**Ahsg (Alpha-2-HS-glycoprotein) in Mus musculus**

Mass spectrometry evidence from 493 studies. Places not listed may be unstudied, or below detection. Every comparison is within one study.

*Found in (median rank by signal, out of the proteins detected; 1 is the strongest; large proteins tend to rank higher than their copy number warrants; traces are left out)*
- calvaria: rank 7 of 4600 (1 study)
- cochlea: rank 7 of 1300 (1 study)
- forearm bone: rank 19 of 6400 (1 study)
- pelvis: rank 21 of 6100 (1 study)
- humerus: rank 5 of 240 (1 study)
- femur: rank 20 of 3700 (2 studies, 1 to 38)
- ascites: rank 15 of 1500 (2 studies, 6 to 24)
- bronchoalveolar lavage fluid: rank 15 of 690 (4 studies, 7 to 39)
- efferent mesenteric lymph: rank 11 of 350 (1 study)
- blood serum: rank 12 of 350 (7 studies, 11 to 56)
- afferent mesenteric lymph: rank 12 of 330 (1 study)
- cerebrospinal fluid: rank 22 of 900 (8 studies, middle half 12 to 28)
- blood plasma: rank 20 of 450 (20 studies, middle half 14 to 30)
- peritoneal fluid: rank 13 of 160 (1 study)
- gonadal white adipose tissue: rank 34 of 1000 (1 study)
- blood plasma (Mus musculus with Candida albicans): rank 27 of 450 (1 study)
- mammary xenograft tumor (Homo sapiens with Mus musculus): rank 130 of 8100 (1 study)
- middle cerebral artery: rank 51 of 1100 (1 study)
- cortical thymic epithelial cells: rank 90 of 2900 (1 study)
- neuroblastoma tumor: rank 170 of 8200 (2 studies, 52 to 300)
- small mesenteric artery: rank 69 of 1100 (1 study)
- forepaw: rank 130 of 3500 (1 study)
- right atrium: rank 160 of 5500 (1 study)
- sciatic nerve: rank 160 of 5500 (6 studies, 84 to 550)
- left atrium: rank 170 of 5500 (1 study)
- epididymal white adipose tissue: rank 160 of 4800 (5 studies, 47 to 970)
- subcutaneous white adipose tissue: rank 200 of 6100 (3 studies, 130 to 370)
- brain interstitial fluid: rank 63 of 510 (1 study)
- synovial fluid: rank 130 of 2000 (1 study)
- urine: rank 72 of 600 (6 studies, 35 to 110)
- amniotic fluid: rank 68 of 530 (1 study)
- seminal vesicle: rank 70 of 560 (1 study)
- adipose tissue: rank 260 of 6500 (1 study)
- gonadal adipose tissue: rank 300 of 6400 (1 study)
- oral lavage: rank 55 of 200 (1 study)
- skin: rank 210 of 2600 (4 studies, 110 to 380)
- saliva: rank 220 of 2700 (1 study)
- paw skin: rank 360 of 6900 (2 studies, 340 to 380)
- rectus femoris muscle: rank 240 of 2700 (1 study)
- back skin: rank 280 of 3600 (1 study)
- pancreatic ductal adenocarcinoma xenograft (Homo sapiens with Mus musculus): rank 250 of 2800 (1 study)
- LSK hematopoietic stem and progenitor cells: rank 180 of 1500 (1 study)
- pancreatic islets: rank 420 of 7200 (2 studies, 100 to 750)
- left ventricle: rank 360 of 4800 (5 studies, 210 to 590)
- lung: rank 370 of 5000 (22 studies, middle half 170 to 700)
- periodontal ligament: rank 120 of 500 (1 study)
- visceral adipose tissue: rank 440 of 6300 (2 studies, 290 to 600)
- feces (microbial community with Mus musculus): rank 150 of 750 (1 study)
- right ventricle: rank 420 of 4800 (4 studies, 260 to 3200)
- peripheral nerve: rank 330 of 2900 (1 study)
- ovary: rank 500 of 6900 (2 studies, 440 to 560)
- stomach: rank 540 of 7700 (3 studies, 500 to 1500)
- heart left ventricle: rank 330 of 2900 (7 studies, 210 to 1400)
- subcutaneous adipose tissue: rank 510 of 6200 (2 studies, 300 to 710)
- dorsal root ganglion: rank 590 of 7900 (3 studies, 460 to 2800)
- heart: rank 390 of 3400 (38 studies, middle half 270 to 590)
- sublingual gland: rank 440 of 3900 (1 study)
- diaphragm: rank 560 of 6100 (1 study)
- cecum: rank 470 of 4200 (1 study)
- brown adipose tissue: rank 450 of 3800 (12 studies, middle half 240 to 680)
- aorta: rank 390 of 2800 (6 studies, 31 to 1900)
- soleus muscle: rank 490 of 4200 (7 studies, 140 to 1100)
- prostate: rank 420 of 3100 (2 studies, 210 to 630)
- circle of Willis: rank 480 of 4000 (1 study)
- leukemia stem cells: rank 610 of 6100 (2 studies, 210 to 1000)
- extensor digitorum longus muscle: rank 470 of 3400 (2 studies, 310 to 630)
- skeletal muscle: rank 440 of 2800 (17 studies, middle half 330 to 570)
- submandibular gland: rank 520 of 3900 (1 study)
- triceps brachii muscle: rank 380 of 2000 (1 study)
- muscle: rank 400 of 2200 (2 studies, 270 to 540)
- tibialis anterior muscle: rank 390 of 1900 (4 studies, 340 to 730)
- bloodstream-form parasites (Trypanosoma brucei brucei with Mus musculus): rank 660 of 5300 (1 study)
- testis: rank 670 of 5200 (9 studies, middle half 420 to 1200)
- gastrocnemius muscle: rank 490 of 2700 (7 studies, 240 to 1000)
- quadriceps muscle: rank 530 of 3100 (3 studies, 370 to 1200)
- thoracic aorta: rank 670 of 4400 (2 studies, 440 to 900)
- bone marrow: rank 700 of 4400 (4 studies, 640 to 1000)
- lung tumor: rank 770 of 5000 (2 studies, 270 to 1300)
- spinal cord: rank 650 of 3300 (5 studies, 170 to 2000)
- intestine: rank 910 of 6000 (4 studies, 640 to 1500)
- abscess interface (Mus musculus with Staphylococcus aureus): rank 580 of 2200 (1 study)
- kidney abscess (Mus musculus with Staphylococcus aureus): rank 570 of 2100 (1 study)
- kidney cortex: rank 530 of 1700 (2 studies, 480 to 570)
- cornea: rank 380 of 880 (1 study)
- spleen: rank 1100 of 7500 (9 studies, middle half 940 to 1700)
- liver: rank 870 of 4500 (94 studies, middle half 610 to 1200)
- heart infarct border zone: rank 710 of 2900 (1 study)
- colon: rank 790 of 3400 (11 studies, middle half 460 to 1200)
- flexor digitorum brevis muscle: rank 570 of 1700 (1 study)
- ileum (Mus musculus with Schistosoma mansoni): rank 460 of 1100 (1 study)
- cornea (Mus musculus with Homo sapiens): rank 420 of 830 (1 study)
- large intestine: rank 1300 of 7300 (1 study)
- hippocampal graft (Homo sapiens with Mus musculus): rank 1300 of 7600 (1 study)
- small intestine: rank 1200 of 6000 (2 studies)
- cecal contents (microbial community with Mus musculus): rank 650 of 1800 (1 study)
- small intestine epithelium: rank 1100 of 4900 (1 study)
- kidney: rank 1100 of 5100 (27 studies, middle half 660 to 1600)
- pancreas: rank 1300 of 7000 (3 studies, 680 to 1400)
- colon (Mus musculus with Citrobacter rodentium): rank 1100 of 4700 (1 study)
- kidney (Mus musculus with Mouse kidney parvovirus): rank 750 of 2100 (1 study)
- embryonic cerebral cortex: rank 1200 of 5300 (1 study)
- tendon: rank 900 of 3000 (2 studies, 160 to 1600)
- hepatocytes: rank 1400 of 6600 (3 studies, 320 to 3500)
- colonic mucus: rank 660 of 1500 (1 study)
- cerebral microvessels: rank 830 of 2300 (1 study)
- colon epithelium (Mus musculus with Citrobacter rodentium): rank 1400 of 6300 (1 study)
- sperm: rank 1200 of 3800 (2 studies, 800 to 1600)
- bone marrow neutrophils: rank 1200 of 3700 (2 studies, 1200 to 1300)
- tear fluid: rank 690 of 1100 (1 study)
- cerebral cortex: rank 1700 of 6600 (9 studies, middle half 1200 to 2700)
- ileum: rank 1300 of 3600 (2 studies, 560 to 2000)
- olfactory bulb: rank 1300 of 3200 (2 studies)
- dentate gyrus: rank 1600 of 4700 (1 study)
- embryo head: rank 2000 of 7400 (1 study)
- forebrain: rank 1000 of 1800 (1 study)
- intestinal crypts: rank 1600 of 4100 (1 study)
- proximal colon: rank 1900 of 5900 (1 study)
- nucleus accumbens: rank 1800 of 5400 (1 study)
- primary hepatocytes: rank 1800 of 4900 (2 studies, 1300 to 2200)
- colon epithelial cells: rank 2200 of 7300 (2 studies, 1500 to 2800)
- cerebellum: rank 1500 of 3600 (7 studies, 660 to 4400)
- ventral mesencephalon: rank 990 of 1500 (1 study)
- jejunum: rank 1900 of 5400 (3 studies, 640 to 2600)
- hypothalamus: rank 2100 of 6000 (7 studies, 900 to 4000)
- prefrontal cortex: rank 2000 of 5600 (4 studies, 1300 to 3100)
- distal colon: rank 2100 of 6000 (1 study)
- gastric epithelial cells: rank 1900 of 4400 (1 study)
- frontal cortex: rank 1900 of 4200 (1 study)
- peritoneal exudate cells: rank 2000 of 4700 (1 study)
- brainstem: rank 2100 of 5000 (2 studies, 600 to 3600)
- peritoneal macrophages: rank 2600 of 6800 (1 study)
- AML cells: rank 2300 of 5600 (1 study)
- hippocampus: rank 2200 of 4800 (21 studies, middle half 1600 to 3300)
- retina: rank 2100 of 4500 (8 studies, middle half 1800 to 2700)
- lens: rank 1800 of 3200 (1 study)
- gonadal white adipocytes: rank 2800 of 7600 (1 study)
- cortex: rank 2100 of 4200 (1 study)
- thalamus: rank 3100 of 8800 (1 study)
- superior mesenteric artery: rank 1700 of 2400 (1 study)
- brain: rank 2700 of 5200 (24 studies, middle half 1500 to 3000)
- alveolar macrophages: rank 2500 of 4000 (1 study)
- ventral tegmental area: rank 2200 of 3200 (1 study)
- glomerulus: rank 3200 of 6300 (3 studies, 280 to 4800)
- intestinal epithelial cells: rank 3400 of 7300 (1 study)
- thymus: rank 3600 of 7900 (2 studies, 3300 to 3900)
- bone marrow inflammatory monocytes: rank 3400 of 6700 (1 study)
- cardiac outflow tract: rank 3400 of 6200 (1 study)
- neural retina: rank 3400 of 6200 (2 studies, 2300 to 4400)
- striatum: rank 4300 of 7800 (1 study)
- splenic red pulp macrophages: rank 4200 of 6400 (1 study)
- spinal cord macrophages: rank 5100 of 8400 (1 study)
- CD8+ T cells: rank 4900 of 7700 (1 study)
- posterior presomitic mesoderm: rank 4900 of 7400 (1 study)

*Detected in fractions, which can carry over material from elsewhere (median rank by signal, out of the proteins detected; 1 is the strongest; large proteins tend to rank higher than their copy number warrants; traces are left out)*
- blood serum, glycoprotein enrichment: rank 6 of 600 (1 study)
- blood plasma, extracellular vesicles: rank 34 of 1500 (3 studies, 17 to 200)
- blood plasma, depleted of abundant proteins: rank 14 of 130 (2 studies, 12 to 17)
- lung, nuclear extract: rank 110 of 7400 (1 study)
- Engelbreth-Holm-Swarm sarcoma, extracellular matrix: rank 79 of 1600 (1 study)
- blood plasma, VLDL: rank 28 of 170 (1 study)
- blood serum, depleted of abundant proteins: rank 60 of 740 (5 studies, 11 to 330)
- bronchoalveolar lavage fluid, extracellular vesicles: rank 41 of 330 (1 study)
- kidney, nuclear extract: rank 200 of 7200 (1 study)
- cerebrospinal fluid, depleted of abundant proteins: rank 40 of 220 (1 study)
- blood serum, HDL: rank 70 of 610 (1 study)
- blood serum, VLDL: rank 92 of 960 (1 study)
- dental epithelium, cytoplasm: rank 150 of 790 (1 study)
- liver, nuclear extract: rank 510 of 6500 (1 study)
- skeletal muscle, soluble fraction: rank 380 of 3100 (1 study)
- liver, cytoplasm: rank 570 of 6600 (1 study)
- liver, extracellular matrix: rank 420 of 2800 (1 study)
- skeletal muscle, cytosol: rank 320 of 1500 (1 study)
- frontal cortex, synaptosomes: rank 480 of 3100 (1 study)
- lung, soluble fraction: rank 380 of 1900 (1 study)
- heart, decellularized extracellular matrix: rank 480 of 2600 (1 study)
- tail tendon, soluble fraction: rank 470 of 2600 (1 study)
- lung, insoluble fraction: rank 430 of 2000 (1 study)
- heart, membranes: rank 690 of 3800 (2 studies, 560 to 810)
- lung, extracellular vesicles: rank 720 of 2600 (1 study)
- liver, post-nuclear supernatant: rank 860 of 3800 (1 study)
- liver, membranes: rank 940 of 3500 (1 study)
- cerebral cortex, cytosol: rank 1800 of 8200 (1 study)
- bone marrow, cytoplasm: rank 1800 of 7300 (1 study)
- hippocampus, cytosol: rank 2300 of 7800 (1 study)

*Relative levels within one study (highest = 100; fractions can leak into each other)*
- lung 100, heart 74, skeletal muscle 58, kidney 55, down to cerebellum 34
- kidney 100, liver 90, brain 35
- liver 100, kidney 95, brain 26
- subcutaneous white adipose tissue 100, gonadal adipose tissue 69, skeletal muscle 43, lung 42, down to brain 5
- sciatic nerve 100, paw skin 28, dorsal root ganglion 19, dorsal spinal cord 3

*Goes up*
- day 15 vs day 13 [amniotic fluid of mouse fetuses]: 2.5-fold (n=3)
- day 17 vs day 15 [amniotic fluid of mouse fetuses]: 4.3-fold (n=3)
- day 17 vs day 11 [amniotic fluid of mouse fetuses]: 22-fold (n=3)
- cold (5 °C) vs thermoneutral (30 °C), 3 weeks [small-protein-enriched blood plasma of male C57BL/6J mice]: 1.8-fold (n=8)
- DSS-induced colitis vs healthy control [colon of adult C57BL/6 mice]: 1.8-fold (n=2)
- wild-type C. rodentium-attached cells (6 dpi) vs uninfected [EpCAM+ colonic epithelial cells sorted from distal colon of C57BL/6 mice]: 1.4-fold (n=3)
- C. rodentium-attached vs non-attached cells, wild-type infection at 6 dpi [EpCAM+ colonic epithelial cells sorted from distal colon of C57BL/6 mice]: 1.9-fold (n=3)
- C. rodentium-attached vs non-attached cells, CRM12 infection at 6 dpi [EpCAM+ colonic epithelial cells sorted from distal colon of C57BL/6 mice]: 1.6-fold (n=3)
- lysolecithin lesion at 7 dpi vs no injection [corpus callosum of mice]: 3.6-fold (n=4)
- treated vs untreated [distal colon of mice]: 2.5-fold (n=8)
- nephrin immunization vs PBS control [isolated glomeruli from kidneys of mice]: 2.4-fold (n=6)
- heterozygous Chchd10 mutant knock-in vs wild type [heart tissue of mice]: 1.4-fold (n=4)
- unilateral ureteral obstruction vs sham operation [kidney of adult mice]: 3.2-fold (n=5)
- ischemia-reperfusion injury vs sham, both on control diet [kidney of male mice]: 2.2-fold (n=3)
- postnatal day 1 vs embryonic day 15.5, wild type [whole lenses of postnatal day 1 C57BL/6J mice vs whole lenses of embryonic day 15.5 C57BL/6J mice]: 1.6-fold (n=3)
- DEN-induced tumor vs saline-treated liver [mitochondria isolated from liver of adult C3H/HeJ mice]: 4.9-fold (n=8)
- DEN-induced tumor vs nontumor tissue of DEN-treated mice [mitochondria isolated from liver of adult C3H/HeJ mice]: 3.9-fold (n=9)
- Apc/Smad4 intestinal cancer cachexia vs wild-type littermates, males [liver of C57BL/6N-background mice]: 1.4-fold (n=2)
- SEKI melanoma xenograft cachexia vs tumour-free controls, females [liver of BALB/c nude mice]: 1.3-fold (n=2)
- SEKI melanoma xenograft cachexia vs tumour-free controls, males [liver of BALB/c nude mice]: 1.5-fold (n=2)
- CCl4 vs olive oil control [liver of male C57BL/6 mice]: 2-fold (n=3)
- MYC-driven hepatocellular carcinoma (MYC on) vs normal liver (MYC off) [liver of LAP-tTA/tetO-MYC mice]: 5.3-fold (n=9)
- NRF1 knockout vs control [liver of adult C57BL/6 mice]: 1.8-fold (n=12)
- advanced NASH (fibrotic) vs normal [liver of mice]: 2-fold (n=8)
- liver-specific Lonp1 knockout vs wild type [liver of mice]: 2.1-fold (n=3)
- HCC recurrence vs no recurrence [distant normal liver tissue of mice with hepatocellular carcinoma]: 1.7-fold (n=7)
- LPS plus insulin vs saline control [lung of adult male C57BL/6 mice]: 1.6-fold (n=3)
- bleomycin-induced fibrosis at day 28 vs healthy day 0 [lung tissue of mice]: 1.6-fold (n=4)
- bleomycin vs saline, in Vcan heterozygous mice [lung tissue of mice]: 1.7-fold (n=3)
- bleomycin (21 days) vs PBS, in wild type [lung of adult C57BL/6J mice]: 2.2-fold (n=3)
- Bothrops jararaca venom (24 h) vs saline [lung of mice]: 1.9-fold (n=6)
- E15.5 vs E14 [neocortex lysate of CD-1 mice]: 2-fold (n=3)
- cerulein-induced acute pancreatitis vs sham [pancreas of mice]: 2.9-fold (n=6)
- beta-cell Vps41 knockout vs floxed control [pancreatic islets of female mice]: 2.3-fold (n=3)
- treated vs untreated [proximal colon of mice]: 2-fold (n=8)
- Pkp2 conditional knockout vs control [right ventricle of mice]: 1.5-fold (n=5)
- skin incision vs sham [skin of mice]: 3.1-fold (n=3)
- corneal abrasion (18 h) vs basal, in Pax6+/+ mice [tears of adult female mice]: 40-fold (n=5)
- corneal abrasion (18 h) vs basal, in Pax6+/- mutant mice [tears of adult female mice]: 32-fold (n=5)
- corneal abrasion (18 h) vs basal, in Pax6+/- mutant mice [tears of adult male mice]: 24-fold (n=5)
- human aromatase overexpression (AROM+) vs wild type [testis of 11-month-old male mice]: 2.6-fold (n=3)
- proximal tubule megalin deletion vs Cre-negative control, before cardiac arrest and CPR [24 h urine collections from adult LRP2(fl/fl);apoE-Cre mice]: 7.1-fold (n=2)

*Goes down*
- LPS and IL-4 (24 h) vs naive [CD19+ B cells sorted from lymph nodes of adult C57BL/6 mice]: 3.7-fold (n=3)
- anti-CD40 + IL-4 (40 h) vs naive [B cells purified from lymph nodes of adult C57BL/6 mice]: 1.9-fold (n=3)
- anti-IgM (40 h) vs naive [B cells purified from lymph nodes of adult C57BL/6 mice]: 3.1-fold (n=3)
- anti-IgM + anti-CD40 (40 h) vs naive [B cells purified from lymph nodes of adult C57BL/6 mice]: 4.5-fold (n=3)
- anti-IgM + anti-CD40 + IL-4 (40 h) vs naive [B cells purified from lymph nodes of adult C57BL/6 mice]: 4.6-fold (n=3)
- anti-IgM + IL-4 (40 h) vs naive [B cells purified from lymph nodes of adult C57BL/6 mice]: 4.4-fold (n=3)
- 5 days after Trypanosoma brucei brucei infection vs before infection, in control Black mice [blood plasma of C57BL/6 (Black) mice]: 2.7-fold (n=4)
- 5 days after Trypanosoma brucei brucei infection vs before infection, in haptoglobin-knockout mice [blood plasma of haptoglobin-knockout mice]: 2.4-fold (n=4)
- 12 days after Trypanosoma brucei brucei infection vs before infection, in control Black mice [blood plasma of C57BL/6 (Black) mice]: 2-fold (n=3)
- 12 days after Trypanosoma brucei brucei infection vs before infection, in haptoglobin-knockout mice [blood plasma of haptoglobin-knockout mice]: 1.5-fold (n=3)
- 4 weeks vs 1 week of age [brain of C57BL/6J mice]: 5.1-fold (n=9)
- CD3/CD28 activation for 48 h vs non-stimulated, empty vector [primary CD4+ T cells from mice transduced with an empty vector]: 1.7-fold (n=4)
- neonatal vs normal-hearing adult [cochleae of male BALB/c mice vs cochleae of adult male BALB/c mice]: 3.4-fold (n=3)
- Lrrc58 siRNA B vs scramble siRNA [primary hepatocytes isolated from mouse liver, cultured]: 1.4-fold (n=5)
- 4 weeks vs 1 week of age [kidney of C57BL/6J mice]: 4.4-fold (n=10)
- 4 weeks vs 1 week of age [liver of C57BL/6J mice]: 3.5-fold (n=10)
- Adh5 knockout vs wild type, both bleomycin-treated [lung of adult C57BL/6J mice]: 2-fold (n=3)
- 24 h 2D culture of primary hepatocytes vs whole liver [primary hepatocytes isolated from liver of adult male C57BL/6NTac mice and 2D-cultured vs liver of adult male C57BL/6NTac mice]: 7.9-fold (n=8)
- p300/CBP double knockout (day 5) vs wild type [tibialis anterior skeletal muscle of adult mice]: 1.4-fold (n=3)

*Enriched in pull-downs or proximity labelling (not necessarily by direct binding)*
- anti-Z-AAT immunoprecipitation in PiZ mice vs in wild-type mice [anti-human alpha-1 antitrypsin immunoprecipitates from livers of male C57BL/6J mice]: quantified only in AAT IP PiZ (n=4)

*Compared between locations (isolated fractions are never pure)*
- dorsal spinal cord vs dorsal root ganglia [Mus musculus]: 5.5-fold lower (n=6)
- kidney vs brain [Mus musculus]: 2.8-fold higher (n=2)
- kidney vs brain [Mus musculus]: 3.6-fold higher (n=2)
- kidney vs liver, ZT4 [Mus musculus nuclear extract]: 2.8-fold higher (n=3)
- kidney vs liver, ZT7 [Mus musculus nuclear extract]: 1.6-fold higher (n=3)
- lobule layer 8 vs lobule layer 1 [hepatocytes sorted by CD73 and E-cadherin from mouse liver]: 1.6-fold higher (n=5)
- liver vs brain [Mus musculus]: 2.6-fold higher (n=2)
- liver vs brain [Mus musculus]: 3.9-fold higher (n=2)
- lung vs kidney [Mus musculus]: 1.5-fold higher (n=3)
- lung vs liver [Mus musculus membranes]: 1.6-fold lower (n=3)
- lung vs liver, ZT7 [Mus musculus nuclear extract]: 4.9-fold higher (n=3)
- epithelial cell-enriched fraction vs whole jejunum tissue [Mus musculus]: 3.7-fold lower (n=9)
- tendon vs central muscle [soleus muscle of mice, dissected into parts]: quantified only in tendon (n=4)